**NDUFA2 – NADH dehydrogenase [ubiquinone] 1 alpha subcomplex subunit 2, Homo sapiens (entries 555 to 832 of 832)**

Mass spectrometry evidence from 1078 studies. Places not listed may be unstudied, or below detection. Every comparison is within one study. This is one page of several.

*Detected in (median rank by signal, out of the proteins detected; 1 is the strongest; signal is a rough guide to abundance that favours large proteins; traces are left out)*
H4 neuroglioma cells: #2300 of 3500 (1 study)
HSB-2 cells: #2300 of 3300 (1 study)
organotypic epidermis: #3200 of 6700 (1 study)
ACHN cells: #2300 of 3400 (1 study)
MRC-5 cells (Homo sapiens with Simian adenovirus Y25 with Severe acute respiratory syndrome coronavirus 2): #3100 of 5900 (1 study)
dermal lymphatic endothelial cells: #2800 of 4600 (1 study)
ME-1 cells: #3100 of 5800 (1 study)
skull bone marrow: #2700 of 4300 (1 study)
pluripotent stem cell-derived neurons: #2600 of 4100 (1 study)
SKM-1 cells: #3200 of 6000 (1 study)
HPAC cells: #3200 of 6100 (1 study)
SW480 and SW620 cells: #2500 of 3700 (1 study)
urinary bladder: #2800 of 4600 (1 study)
BJ-5ta cells: #3300 of 6400 (1 study)
Kasumi-1 cells: #3000 of 5200 (2 studies, 2700 to 3300)
lung microvascular endothelial cells: #2800 of 4600 (1 study)
KM12SM cells: #3400 of 6700 (1 study)
BT-20 cells: #3700 of 8100 (1 study)
giant cell tumor of bone cells: #3500 of 7000 (1 study)
myotubes: #2900 of 4800 (1 study)
choroid plexus organoids: #3300 of 6300 (1 study)
melanoma: #3600 of 7300 (3 studies, 1200 to 4800)
fibroblasts (Homo sapiens with Human betaherpesvirus 5): #3500 of 6900 (1 study)
skin-derived mast cells: #2700 of 4100 (1 study)
GSC456 glioblastoma stem cells: #3500 of 7000 (1 study)
bone marrow mesenchymal stem cells: #3500 of 7100 (1 study)
H9 embryonic stem cells: #2900 of 4600 (1 study)
osteosarcoma cells: #3600 of 7100 (1 study)
ovarian clear cell carcinoma cells: #3400 of 6100 (1 study)
LS174T cells: #3300 of 6000 (1 study)
OCI-Ly1 cells: #3800 of 7900 (1 study)
HMy2.C1R cells: #3800 of 7700 (1 study)
Capan-2 cells: #3000 of 4900 (1 study)
HFFF-TERT fibroblasts (Homo sapiens with Vaccinia virus): #3600 of 6900 (2 studies, 3200 to 4100)
BT-474 cells: #3300 of 5800 (4 studies, 1000 to 3800)
stem cell-derived cardiomyocyte aggregates: #2700 of 4000 (1 study)
HFFF-TERT fibroblasts: #3600 of 6900 (2 studies, 3100 to 4100)
Ishikawa cells: #3600 of 6800 (1 study)
SD-1 cells: #3300 of 5700 (1 study)
U251 cells: #3200 of 5400 (3 studies, 1100 to 4700)
fibroblasts (Homo sapiens with human cytomegalovirus): #3600 of 6600 (1 study)
liver spheroids: #3400 of 5900 (1 study)
articular chondrocytes: #3800 of 7200 (1 study)
UM-UC-3 cells: #3200 of 5200 (1 study)
LPS141 cells: #3600 of 6600 (1 study)
fibroblasts (Homo sapiens with Murine respirovirus): #3800 of 7300 (1 study)
Mono-Mac-6 cells: #3500 of 6000 (1 study)
LX-2 cells: #3800 of 7300 (2 studies, 2500 to 5200)
SET-2 cells: #3500 of 5900 (1 study)
A1847 cells: #3000 of 4400 (1 study)
MM6 cells: #3500 of 5900 (1 study)
MDA-MB-468 cells: #3400 of 5600 (5 studies, 2000 to 3900)
endothelial cells: #3000 of 4300 (1 study)
PNT1A cells: #3300 of 5300 (1 study)
JeKo-1 cells: #3400 of 5500 (1 study)
SEM cells: #4200 of 8100 (1 study)
OVCAR-8 cells: #3600 of 6000 (1 study)
1321N1 cells: #5000 of 11000 (1 study)
K029A cells: #3800 of 6300 (1 study)
TEX cells: #4000 of 6800 (1 study)
vertebra bone marrow: #3600 of 5400 (1 study)
EOL-1 cells: #3700 of 5900 (1 study)
RS4;11 cells: #3700 of 5800 (1 study)
COR-L24 cells: #4500 of 8500 (1 study)
A673 cells: #3900 of 6300 (1 study)
SUM159PT cells: #3700 of 5500 (3 studies, 3000 to 4900)
UT-7 cells: #3800 of 5900 (1 study)
tumor pericytes: #3700 of 5600 (1 study)
KBM-7 cells: #4400 of 7500 (1 study)
bronchial epithelial cells (Homo sapiens with Severe acute respiratory syndrome-related coronavirus): #3800 of 5400 (1 study)
GP2d cells: #4200 of 6200 (1 study)
NALM-6 cells: #4800 of 8100 (1 study)
cervical squamous cell carcinoma cells: #4200 of 6300 (1 study)
thoracic aorta: #4400 of 6800 (1 study)
OECM-1 cells: #4500 of 6700 (1 study)
NCI-H1568 cells: #4800 of 7200 (1 study)
renal proximal tubular epithelial cells: #5100 of 7500 (1 study)
LM2 cells: #5100 of 7400 (1 study)
NCI-H929 cells: #5600 of 8500 (1 study)
JJN-3 cells: #5700 of 8400 (1 study)

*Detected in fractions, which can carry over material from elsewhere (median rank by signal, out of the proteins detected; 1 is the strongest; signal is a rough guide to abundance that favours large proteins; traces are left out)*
HEK293 cells, mitochondria: #140 of 5200 (4 studies, 28 to 920)
HEK293T cells, mitochondria: #140 of 2800 (3 studies, 110 to 550)
angular gyrus, sarkosyl-insoluble fraction: #250 of 7500 (1 study)
U2OS cells, mitochondrial membranes: #280 of 3600 (1 study)
myeloma plasma cells, cell surface: #220 of 2000 (1 study)
liver, mitochondria: #120 of 480 (1 study)
U2OS cells, mitochondria-enriched membranes: #350 of 3900 (1 study)
HCT116 cells, mitochondria: #300 of 2700 (1 study)
T47D cells, mitochondria: #260 of 2100 (1 study)
MDA-MB-231 cells, membranes: #480 of 4300 (1 study)
induced pluripotent stem cells, mitochondria-enriched membranes: #440 of 3300 (1 study)
K562 cells, mitochondria insoluble fraction: #400 of 2700 (1 study)
skeletal muscle, mitochondria-enriched fraction: #260 of 1100 (1 study)
K562 cells, mitochondria: #450 of 3100 (1 study)
neuroblastoma xenograft, plasma membrane: #530 of 4300 (1 study)
NCI-H358 tumoroids, extracellular matrix extract: #410 of 2500 (1 study)
substantia nigra, neuromelanin granules: #350 of 1800 (1 study)
SK-N-AS cells, plasma membrane: #560 of 4400 (1 study)
HEK293 cells, nucleoplasm: #510 of 3400 (1 study)
retina, RIPA buffer extract: #610 of 4600 (1 study)
MCF7 cells, membrane and organelle fraction: #430 of 1800 (1 study)
fibroblasts, mitochondria-enriched membranes: #560 of 3100 (1 study)
MDA-MB-231 cells, mitochondria: #480 of 2100 (1 study)
SK-N-BE(2)-C cells, plasma membrane: #750 of 4900 (1 study)
U2OS cells, chromatin: #620 of 3100 (1 study)
SH-SY5Y cells, cell surface: #540 of 2300 (1 study)
iPSC-derived motor neurons, synaptosomes: #660 of 3300 (1 study)
umbilical vein endothelial cells, mitochondria: #620 of 2900 (1 study)
A549 cells, nucleus: #460 of 1500 (1 study)
spinal cord, synaptoneurosomes: #880 of 5500 (1 study)
MCF-12F cells, mitochondria: #570 of 2100 (1 study)
HAP1 cells, mitochondria: #700 of 2700 (1 study)
IMR-5 cells, plasma membrane: #920 of 4500 (1 study)
engineered vascular tissue, soluble extract: #1400 of 8100 (1 study)
HEK293F cells, nucleus: #1100 of 5100 (1 study)
RPMI 8226 cells, cell surface: #990 of 3400 (1 study)
cerebral cortex, synaptoneurosomes: #1200 of 5400 (1 study)
hippocampus, RIPA buffer extract: #1100 of 4200 (1 study)
angular gyrus, Sarkosyl-soluble fraction: #1200 of 4000 (1 study)
IMR-90 cells, insoluble fraction: #1600 of 7300 (1 study)
cerebral cortex, microvessels: #1700 of 6100 (1 study)
IMR-90 cells, soluble fraction: #1900 of 7100 (1 study)

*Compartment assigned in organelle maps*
mitochondrion: U2OS cells, NCI-H1568 cells, NCI-H1975 cells, NCI-H2009 cells, NCI-H727 cells, Flp-In 293 cells, MRC-5 cells, fibroblasts, HFFF2 cells, liver, HEK293 cells, SGBS adipocytes, THP-1 cells, iNeurons, iPSC-CMs, CFBE41o- cells, A549 cells

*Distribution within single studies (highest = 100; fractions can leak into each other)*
SK-BR-3 cells 100, LCC2 cells 75, MCF7 cells 71, HCC1569 cells 60, down to HCC1937 cells 51
HL-60 cells 100, OCI-AML5 cells 80, OCI-AML3 cells 77, MV4-11 cells 73, down to PL-21 cells 18
SU.86.86 cells 100, KYSE-270 cells 87, TT cells 64, COR-L24 cells 35
skull 100, vertebra 87, pelvis 43
HepG2 cells 100, PLC/PRF/5 cells 58, SNU-387 cells 52, Huh7 cells 52, down to Hep3B cells 32
MCF7 cells 100, BLM cells 93, A431 cells 83, NCI-H2030 cells 82, down to Jurkat cells 37
SW1990 cells 100, AsPC-1 cells 82, HPAC cells 54, PANC-1 cells 47, down to Panc 10.05 cells 23
HepG2 cells 100, PLC/PRF/5 cells 58, SNU-387 cells 52, Huh7 cells 52, down to PH5CM-LTb1 cells 23
MCF10A cells 100, BT-549 cells 32, MDA-MB-231 cells 17
fractions of MDA-MB-231 cells: motile vesicles 100, blebbisomes 56, large extracellular vesicles 24, small extracellular vesicles 3

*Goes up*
6 Gy irradiation (48 h) vs untreated, in PBRM1 knockout cells [human 1BR3-hTERT immortalized fibroblasts]: 1.3× (n=2)
thalidomide-degrader-resistant vs parental [human A1847 ovarian cancer cells]: 1.6× (n=4)
CR-1-31-B (10 nM, 36 h) vs DMSO [human A375 melanoma cells]: 1.5× (n=4)
osteogenic induction for 14 days vs growth medium (day 0), mock control cells [human ASC/TERT1 adipose-derived mesenchymal stem cells carrying an empty vector]: 1.8× (n=3)
osteogenic induction for 14 days vs growth medium (day 0), control shRNA cells [human ASC/TERT1 adipose-derived mesenchymal stem cells carrying a control shRNA vector]: 1.6× (n=3)
HIV-1 and SARS-CoV-2 co-infection vs mock [primary human brain astrocytes cultured from healthy cortical tissue]: 1.4× (n=3)
24 h after induction vs uninduced, both DMSO vehicle [chromatin fraction of human BLaER1 cells]: 1.7× (n=3)
ARDS vs healthy control [sorted CD14++CD16- classical blood monocytes of adults]: 2.1× (n=4)
CHIR99021 vs untreated [concentrated conditioned medium of human bone marrow-derived multipotent stromal cells cultured in serum-free medium]: 2.5× (n=4)
adipogenic differentiation (14 days) vs undifferentiated [human bone marrow-derived mesenchymal stromal cells expanded in culture]: 2.5× (n=5)
cortical organoids (BrainPhys medium) vs undifferentiated iPSCs [10-week cortical organoids differentiated from human induced pluripotent stem cells vs human induced pluripotent stem cells (UCLiOO017-A-1 line)]: 2.5× (n=3)
conversion into adipocyte-like cells vs non-converted fibroblasts [normal human dermal fibroblasts cultured in vitro]: 2.6× (n=6)
rosiglitazone vs solvent control [adipocytes differentiated in culture from stromal vascular fraction cells of human subcutaneous adipose tissue]: 3.3× (n=7)
YRDC knockdown vs control knockdown, both in high threonine medium [human GSC456 glioblastoma stem cells]: 1.3× (n=4)
NUP58 hypomorphic mutant clones vs empty vector control, both early passage [human HAP1 cells]: 1.4× (n=3)
CSC-enriched spheroids in serum-free 3D culture vs adherent parental cells in serum-containing medium [human HCT116 colorectal cancer cells]: 1.6× (n=3)
alternative oxidase expression vs none, in COX4I1/COX4I2 knockout cells [human HEK293 cells]: 6.2× (n=3, technical repeats)
alternative oxidase expression vs none, in COX6B1 knockout cells [human HEK293 cells]: 4.4× (n=3, technical repeats)
AOX expression in COX6B1 knockout vs COX6B1 knockout [human HEK293 cells]: 2× (n=3)
testosterone, follistatin and myokine cocktail combined vs untreated [human embryonic stem cell-derived skeletal muscle myotubes (GENEA016 line) differentiated in culture]: 1.8× (n=3)
follistatin vs untreated [human embryonic stem cell-derived skeletal muscle myotubes (GENEA016 line) differentiated in culture]: 1.7× (n=3)
Torin2 (24 h) vs DMSO [human HMC3 microglial cells]: 1.7× (n=3)
replicative senescent vs proliferative [NP-40-insoluble fraction of human IMR90 lung fibroblasts]: 2.4× (n=4)
Inflachromene (5 days) vs untreated [proliferative early-passage human IMR90 lung fibroblasts]: 1.5× (n=3)
day 8 vs day 0 of neuronal differentiation [H9 human embryonic stem cells differentiating into induced neurons by NGN2 induction]: 1.4× (n=2)
day 10 vs day 0 of neuronal differentiation [H9 human embryonic stem cells differentiating into induced neurons by NGN2 induction]: 1.8× (n=2)
FAM134A/B/C, TEX264 and CCPG1 quintuple knockout vs wild type [day-12 induced neurons derived from human H9 embryonic stem cells]: 1.4× (n=3)
CCPG1 loss added to FAM134A/B/C and TEX264 quadruple knockout (quintuple vs quadruple knockout) [day-12 induced neurons derived from human H9 embryonic stem cells]: 1.3× (n=3)
day 40 neurons vs undifferentiated iPSCs [human iPSC-derived NGN2-induced glial-free excitatory neurons (igNeurons) differentiated from iPSCs]: 2.2× (n=3)
day 7 of neuronal induction vs undifferentiated iPSCs [human iPSC-derived cells carrying doxycycline-inducible NGN2, cultured feeder-free]: 1.5× (n=3)
day 60 vs day 5 of maturation, wild type [human iPSC-derived cardiomyocytes]: 8.3× (n=3)
day 5 vs day 0 of doxycycline-induced NGN3 differentiation [human NGN3-inducible iPSC-derived neurons (NGN3m line) differentiated in culture]: 1.9× (n=3)
day 5 vs day 3 of doxycycline-induced NGN3 differentiation [human NGN3-inducible iPSC-derived neurons (NGN3m line) differentiated in culture]: 2.4× (n=3)
day 13 of differentiation vs day 0 iPSCs [human Ff-I01 iPSCs differentiated into hepatocyte-like cells in 2D culture]: 1.6× (n=3)
day 17 of differentiation vs day 0 iPSCs [human Ff-I01 iPSCs differentiated into hepatocyte-like cells in 2D culture]: 3.2× (n=2)
day 21 of differentiation vs day 0 iPSCs [human Ff-I01 iPSCs differentiated into hepatocyte-like cells in 2D culture]: 1.8× (n=3)
differentiation day 2 (48 h) vs proliferating myoblasts (day -1) [immortalized human KM155C25 skeletal muscle satellite cells]: 1.4× (n=3)
differentiation day 3 (72 h) vs proliferating myoblasts (day -1) [immortalized human KM155C25 skeletal muscle satellite cells]: 1.5× (n=3)
differentiation day 4 (96 h) vs proliferating myoblasts (day -1) [immortalized human KM155C25 skeletal muscle satellite cells]: 1.5× (n=3)
RUNX1 depletion vs control [RNA-crosslinked protein interphase (OOPS) from human KU812 cells]: 1.5× (n=3)
LNCaP prostate cancer cells vs benign RWPE-1 cells, both in MEM [human LNCaP prostate cancer cells vs human RWPE-1 benign prostate epithelial cells]: 1.6× (n=3)
palbociclib (7 days) vs DMSO, in serum-containing medium [human MDA-MB-231 breast cancer cells]: 1.4× (n=2)
palbociclib (7 days) vs DMSO, serum-free medium for the last 24 h [human MDA-MB-231 breast cancer cells]: 1.5× (n=3)
radioresistant vs parental (radiosensitive) [human MDA-MB-231 triple-negative breast cancer cells]: 1.6× (n=3)
formalin-fixed paraffin-embedded vs fresh frozen preservation [WHO grade I meningioma tumour tissue from patients]: 2.4× (n=8)
CAF-induced MDSC vs immature dendritic cells [monocyte-derived myeloid cells from healthy human blood donors]: 1.7× (n=3)
ALKAL2 with lorlatinib vs ALKAL2 alone, 24 h [human NB1 neuroblastoma cells]: 1.4× (n=2)
day 59 duct-like organoids vs day 13 pancreatic progenitors [pancreatic cells differentiated in vitro from human embryonic stem cell line HUES8]: 1.7× (n=3)
500 nM brequinar (7 days) vs DMSO [human PaTu-8902 pancreatic cancer cells]: 1.3× (n=3)
5 uM brequinar (24 h) vs DMSO [human PaTu-8988T pancreatic cancer cells]: 1.4× (n=3)
rosiglitazone vs DMSO (8 days) [in vitro differentiated human SGBS adipocytes]: 1.8× (n=3)
10 µM TBBPS vs DMSO (8 days) [in vitro differentiated human SGBS adipocytes]: 2× (n=4)
10 µM TCBPS vs DMSO (8 days) [in vitro differentiated human SGBS adipocytes]: 2.3× (n=4)
retinoic acid in 10% FBS for 6 days vs undifferentiated [human SH-SY5Y neuroblastoma cells]: 1.7× (n=3)
long-term endurance training vs untrained, in men [vastus lateralis skeletal muscle of adult men]: 1.4× (n=9)
long-term endurance training vs untrained, in women [vastus lateralis skeletal muscle of adult women]: 1.5× (n=8)
SW620 vs SW480 cells [human SW620 colorectal adenocarcinoma cells vs human SW480 colorectal adenocarcinoma cells]: 1.4× (n=3)
PMA-differentiated M0 macrophages vs undifferentiated THP-1 monocytes [PMA-differentiated human THP-1 macrophages vs human THP-1 cells]: 1.6× (n=3)
TA shRNA knockdown vs no knockdown, both with doxycycline for 9 days [human WaGa Merkel cell carcinoma cells]: quantified only in TA knockdown (n=3)

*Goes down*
PeS-9 (4 µM, 48 h) vs DMSO vehicle [human 22Rv1 prostate cancer cells]: 2.2× (n=3)
riboflavin-deficient vs 1 µM riboflavin medium, 96 h [human A375 melanoma cells]: 2.9× (n=5)
riboflavin-deficient vs 1 µM riboflavin medium, 144 h [human A375 melanoma cells]: 5.6× (n=5)
Crohn's disease affected area vs control [ascending colon biopsies from pediatric patients]: 2.2× (n=32)
ulcerative colitis affected area vs control [ascending colon biopsies from pediatric patients]: 2.5× (n=30)
EBV infection (4 days) vs uninfected [primary B cells isolated from human peripheral blood and cultured]: 1.4× (n=3)
prototypic OROV BeAn infection vs mock [brain organoids derived from human induced pluripotent stem cells]: 2× (n=3)
novel reassortant OROV infection vs mock [brain organoids derived from human induced pluripotent stem cells]: 1.9× (n=3)
BT-549 triple-negative breast cancer cells vs non-tumorigenic MCF-10A cells [human BT-549 breast cancer cells vs human MCF-10A breast epithelial cells]: 3× (n=9)
SARS-CoV-2 infection (24 h) vs mock [human Calu-3 cells]: 1.3× (n=3)
IMT1 (48 h) vs untreated [cultured human cancer cells]: 1.7× (n=5)
IMT1 (96 h) vs untreated [cultured human cancer cells]: 2× (n=5)
colon tumour vs non-tumour mucosa [extracellular vesicles isolated from the interstitium of human colon tissue]: 2.2× (n=10)
primary colorectal cancer tumour vs normal colon tissue [formalin-fixed paraffin-embedded tissue from colorectal cancer patients]: 1.8× (n=16)
colorectal cancer tumor vs adjacent normal tissue [colon tissue from colorectal cancer patients]: 1.8× (n=45)
colorectal cancer vs adenoma [colorectal carcinoma tissue vs colorectal adenoma tissue]: 1.8× (n=30)
cysteine vs untreated [human cultured cells]: 1.6× (n=3)
20 µM berberine vs DMSO control [human DLD-1 colon cancer cells]: 2.2× (n=3, technical repeats)
40 µM berberine vs DMSO control [human DLD-1 colon cancer cells]: 2× (n=3, technical repeats)
GC7 vs untreated [human DU145 prostate cancer cells]: 2.1× (n=3)
neoplastic parenchyma vs histologically healthy acinar parenchyma [microdissected parenchymal regions of pancreas from pancreatic ductal adenocarcinoma patients]: 1.8× (n=9)
Melissa officinalis extract (375 µg/ml, 48 h) vs vehicle control [human HCT116 colorectal carcinoma cells]: 1.4× (n=3)
auranofin vs untreated control [human HCT116 colorectal carcinoma cells]: 1.7× (n=3)
Barth syndrome vs non-failing donors [left ventricular heart tissue of humans]: 3.6× (n=13)
GTPBP8 knockout vs wild type [mitochondria isolated from human HEK293 cells]: 5.6× (n=3)
COX6B1 knockout vs wild type [human HEK293 cells]: 2.9× (n=3)
ATP5F1B knockout vs wild type [human HEK293 cells]: 3.3× (n=3)
SDHA knockout vs control [human HEK293 cells]: 2.2× (n=3)
DMAC1 knockout vs wild type [human HEK293T cells]: 4.4× (n=3)
NDUFA8 knockout vs wild type [human HEK293T cells]: 2.2× (n=3)
NDUFAF1 knockout vs wild type [human HEK293T cells]: 2.1× (n=3)
NDUFAF4 knockout vs wild type [human HEK293T cells]: 2.7× (n=3); this study has 4 more such comparisons
MG132 vs DMSO in complete medium [human HEK293T cells]: 1.9× (n=4)
MG132 vs DMSO in cysteine-free medium [human HEK293T cells]: 1.9× (n=4)
HNF4A DNA-binding domain deletion vs wild type, at day 9 [hepatic progenitor cells (day 9 of differentiation) derived from human embryonic stem cells]: 2× (n=4)
HNF4A DNA-binding domain deletion vs wild type, at day 16 [immature hepatocytes (day 16 of differentiation) derived from human embryonic stem cells]: 1.8× (n=4)
elesclomol with CuCl2 vs vehicle (DMSO) [human HT-1080 fibrosarcoma cells]: 1.7× (n=3)
25 µM mitragynine (24 h) vs DMSO vehicle [human HT-29 colorectal adenocarcinoma cells]: 1.5× (n=5)
Zika virus infection vs mock, in empty-vector control cells [human Huh7.5 hepatoma cells transduced with lentivirus]: 2× (n=4)
dengue virus 2 infection vs mock, in empty-vector control cells [human Huh7.5 hepatoma cells transduced with lentivirus]: 1.7× (n=5)
ulcer edge vs paired non-involved tissue [ileal biopsies from patients with Crohn's disease]: 1.6× (n=8)
day 60 vs day 5 of maturation, cTnC D65A mutant [human iPSC-derived cardiomyocytes]: 7.4× (n=3)
ATP6V1E1 knockdown vs non-targeting control [lysosomes isolated by Lyso-IP from human K562 CRISPRi cells (total lysosomal extract)]: 1.5× (n=3)
LIN28A overexpression vs empty vector [human K562 cells stably transduced with a lentiviral vector]: 1.4× (n=3)
hepatocellular carcinoma tumor vs adjacent non-tumor tissue [liver tissue from patients with hepatocellular carcinoma]: 2.7× (n=124)
hepatocellular carcinoma tumor vs matched adjacent non-tumor tissue [liver tissue of hepatocellular carcinoma patients]: 1.7× (n=8)
lymphocyte-rich hepatocellular carcinoma vs adjacent normal tissue [formalin-fixed paraffin-embedded liver tissue from patients with hepatocellular carcinoma]: 1.5× (n=13)
co-culture with neural progenitor cells vs spheroids alone [human MCF-7 breast cancer cells FACS-sorted from 3D spheroids]: 1.8× (n=4)
Melbourne Medium vs conventional DMEM, both in 2D culture [human MCF-7 breast cancer cells]: 1.5× (n=4)
Melbourne Medium vs conventional DMEM, both in 2D culture [human MDA-MB-231 breast cancer cells]: 2.6× (n=4)
TR-57 (150 nM, 48 h) vs DMSO vehicle [human MDA-MB-231 triple-negative breast cancer cells]: 4× (n=11)
MDA-MB-231 triple-negative breast cancer cells vs non-tumorigenic MCF-10A cells [human MDA-MB-231 breast cancer cells vs human MCF-10A breast epithelial cells]: 5.8× (n=9)
compound T (48 h) vs DMSO [human PC3 cells]: 1.9× (n=3)
signet ring carcinoma cells vs non-cancerous epithelial cells [laser-microdissected cells from formalin-fixed prostate tissue of a patient with signet ring cell carcinoma]: 1.9× (n=3)
day 18 vs day 0 of neuronal induction, 3D culture [human ReNcell neural stem cells differentiated into neurons]: 1.7× (n=2)
10 µM TBBPA vs DMSO (8 days) [in vitro differentiated human SGBS adipocytes]: 1.8× (n=4)
10-fold excess cysteine vs complete medium (24 h) [human SKBR3 cells]: 1.9× (n=3)
periprosthetic joint infection vs non-infectious arthroplasty failure [sonicate fluid from arthroplasty components removed at revision surgery from people]: 2× (n=24)
DON vs untreated [human U1 promonocytic cells latently infected with HIV-1]: 1.4× (n=3)
DON plus prostratin vs untreated [human U1 promonocytic cells latently infected with HIV-1]: 1.5× (n=3)
temozolomide for 21 days vs untreated [human U251 glioblastoma cells under continuous temozolomide treatment]: 1.5× (n=5)
32 °C vs 37 °C in non-silencing control cells [human U-2 OS osteosarcoma cells]: 1.5× (n=4)
32 °C vs 37 °C in CPSF6 knockdown cells [human U-2 OS osteosarcoma cells]: 1.5× (n=4)
reconditioning with whole blood vs decellularized [tissue-engineered human veins]: 1.4× (n=15)

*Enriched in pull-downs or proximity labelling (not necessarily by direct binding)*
TMEM126A-Flag pull-down vs wild-type control, digitonin [anti-FLAG pull-downs from human cultured cells]: 16× (n=3)
FLAG-SFXN4 pull-down vs control pull-down [anti-FLAG pull-downs from human HEK293 cells]: 5.2× (n=3)
MTS-APEX2 labelling pull-down vs negative control [streptavidin pull-downs of biotin-labelled proteins from human HEK293 cells expressing mitochondrial matrix-targeted APEX2]: quantified only in MTS-APEX2 (n=3)
NDUFAB1-FLAG pull-down vs wild-type control pull-down [anti-FLAG pull-downs from human HEK293T cells]: 4.1× (n=3)
GPER1-APEX2 proximity labelling vs APEX2-NES control [streptavidin pull-downs of biotinylated proteins from human HEK293T cells transiently expressing APEX2 fusion proteins]: 2.4× (n=3)
GPER1-APEX2 with estradiol vs APEX2-NES control [streptavidin pull-downs of biotinylated proteins from human HEK293T cells transiently expressing APEX2 fusion proteins]: 2.6× (n=3)
ARNTL pull-down vs IgG, cells in FBS [RIME pull-downs from human LNCaP prostate cancer cells]: quantified only in ARNTL FBS (n=4)
anti-TBC1D4 pull-down (insulin-stimulated) vs control IgG [anti-TBC1D4 immunoprecipitates from human skeletal muscle]: 2.3× (n=4)

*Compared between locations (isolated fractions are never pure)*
density fraction 7 (mitochondria-enriched EVs) vs fraction 4 (endo-lysosomal-enriched EVs) [extracellular vesicles isolated by density gradient from postmortem brain tissue of individuals with Alzheimer's disease]: 13× higher (n=8)
density fraction 8 vs fraction 1 [extracellular vesicles isolated by density gradient from postmortem brain tissue of individuals with Alzheimer's disease]: 50× higher (n=5)
membrane/organelle fraction vs cytosol, resting cells [Homo sapiens CD4+ T cells]: 4.8× higher (n=3)
HBMEC/ciB vs hCMEC/D3 plasma membrane [Homo sapiens plasma membrane]: 1.6× lower (n=3)
nuclear fraction vs cytoplasmic fraction [Homo sapiens HEK293F cells]: 4.3× higher (n=4)
HepG2 cells vs PH5CH hepatocytes [Homo sapiens]: 2.2× higher (n=3)
MoVes vs small EVs [extracellular vesicles from human MDA-MB-231 breast cancer cells]: 24× higher (n=3)
hSYN1::dTomato+ neurons vs SOX2::EGFP+ progenitors at day 40 [Homo sapiens]: 1.4× higher (n=3)
hSYN1::dTomato+ neurons vs SOX2::EGFP+ progenitors at day 60 [Homo sapiens]: 1.3× higher (n=3)
hSYN1::dTomato+ neurons vs SOX2::EGFP+ progenitors at day 90 [Homo sapiens]: 1.4× higher (n=3)
type II vs type I fibers, before training [Homo sapiens skeletal muscle]: 1.5× lower (n=12)
skull vs pelvis [Homo sapiens]: 2.3× higher (n=15)
type 2 vs type 1 fibres, before training [Homo sapiens]: 2.2× lower (n=4)
white matter vs cortex in control brain [laser-microdissected formalin-fixed post-mortem human brain tissue]: 2.3× lower (n=3)